YCR090C (UPF0587 protein YCR090C) in Saccharomyces cerevisiae [P25654]

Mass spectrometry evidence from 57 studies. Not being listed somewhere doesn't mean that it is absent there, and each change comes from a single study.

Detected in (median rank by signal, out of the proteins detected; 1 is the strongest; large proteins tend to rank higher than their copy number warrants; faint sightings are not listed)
- cultured cells; rank 1600 of 3300 (55 studies, middle half 1200 to 1900)
- colonies; rank 1500 of 2500 (1 study)

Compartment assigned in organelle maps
- cytosol; yeast cells

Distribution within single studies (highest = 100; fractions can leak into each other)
- fractions of cultured cells: 78,000 g pellet 100, cytosol 74, 24,000 g pellet 41, 1,000 g pellet 40, down to 6,000 g pellet 19

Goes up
- Saccharomyces cerevisiae P1 strain colonies grown 4 days on GMA medium; whi2 deletion vs wild type: 1.7x (n=3)
- Saccharomyces cerevisiae P1 strain colonies grown 4 days on GMA medium; psr1 psr2 double deletion vs wild type: 1.8x (n=3)
- whole-cell extract of alpha-factor G1-arrested Saccharomyces cerevisiae cells; Zeocin vs untreated, in arp8 deletion cells: 1.7x (n=3)
- sucrose gradient fractions of formaldehyde-crosslinked cytoplasmic extracts from Saccharomyces cerevisiae BY4741 cells; 0.45 mM H2O2 (15 min) vs untreated, monosome fraction: 2.9x (n=4)
- sucrose gradient fractions of formaldehyde-crosslinked cytoplasmic extracts from Saccharomyces cerevisiae BY4741 cells; 10 mM 3-AT (15 min) vs untreated, monosome fraction: 3.7x (n=4)
- clarified lysate of Saccharomyces cerevisiae BY4742 cells from log-phase culture; desiccated and rehydrated soluble fraction vs total lysate: 1.6x (n=3)
- whole cells of Saccharomyces cerevisiae strain BY4741; oleate vs glucose as carbon source: 1.6x (n=4)

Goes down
- Saccharomyces cerevisiae cells; ethanol vs glucose as carbon source, wild type: 2.2x (n=4)